== A1BG (Alpha-1B-glycoprotein), Bos taurus ==

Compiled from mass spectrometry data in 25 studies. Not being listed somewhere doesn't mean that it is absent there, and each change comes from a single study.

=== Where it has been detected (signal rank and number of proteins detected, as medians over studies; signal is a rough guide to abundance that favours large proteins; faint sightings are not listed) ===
  blood serum: no. 23 of 400 (1 study)
  testis: no. 95 of 4400 (1 study)
  blood plasma: no. 26 of 220 (2 studies, 24 to 27)
  vitreous humor: no. 100 of 1200 (1 study)
  foodcrust: no. 50 of 230 (1 study)
  corpus luteum: no. 140 of 1700 (1 study)
  kefir (microbial community with Bos taurus): no. 95 of 390 (1 study)
  yogurt (microbial community with Bos taurus): no. 130 of 580 (1 study)
  liver: no. 150 of 720 (1 study)
  anterior pituitary: no. 350 of 3800 (1 study)
  milk: no. 120 of 410 (2 studies, 78 to 150)
  milk (Bos mutus with Bos taurus): no. 140 of 410 (1 study)
  sour cream (microbial community with Bos taurus): no. 180 of 400 (1 study)
  8-12 cell embryo: no. 360 of 1600 (1 study)
  rumen wall: no. 220 of 560 (1 study)
  cottage cheese (microbial community with Bos taurus): no. 250 of 700 (1 study)
  skeletal muscle: no. 340 of 940 (1 study)
  rumen epithelium: no. 650 of 3000 (1 study)
  4-6 cell embryo: no. 610 of 1600 (1 study)
  blastocyst: no. 770 of 2300 (1 study)
  submandibular gland: no. 980 of 3100 (1 study)
  kidney: no. 1400 of 5200 (1 study)
  Brie cheese (microbial community with Bos taurus): no. 790 of 1400 (1 study)
  arcuate nucleus: no. 1600 of 4300 (1 study)

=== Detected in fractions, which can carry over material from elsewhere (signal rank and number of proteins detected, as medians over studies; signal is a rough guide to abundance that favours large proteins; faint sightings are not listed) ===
  fetal bovine serum, small extracellular vesicles: no. 55 of 800 (1 study)
  milk, extracellular vesicles: no. 55 of 490 (1 study)
  BL20 cells, extracellular vesicles (Bos taurus with Theileria annulata): no. 83 of 810 (1 study)
  blood serum, filter-retained particles: no. 96 of 1100 (1 study)
  infant formula, extracellular vesicles: no. 100 of 480 (1 study)
  ovarian medulla, decellularized extracellular matrix: no. 500 of 2200 (1 study)
  ovarian cortex, decellularized extracellular matrix: no. 470 of 1900 (1 study)

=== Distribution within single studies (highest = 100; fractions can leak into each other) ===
  ovarian medulla decellularized extracellular matrix 100, ovarian cortex decellularized extracellular matrix 89, oviduct decellularized extracellular matrix 60, endometrium decellularized extracellular matrix 35

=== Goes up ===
  5 days of high-intensity feed restriction vs before restriction, in skimmed milk of mid-lactation Holstein cows: 3-fold (n=8)

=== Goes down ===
  heat inactivation after EV depletion vs heat inactivation before EV depletion, in small extracellular vesicles isolated by ultracentrifugation from foetal bovine serum: 3.9-fold (n=3)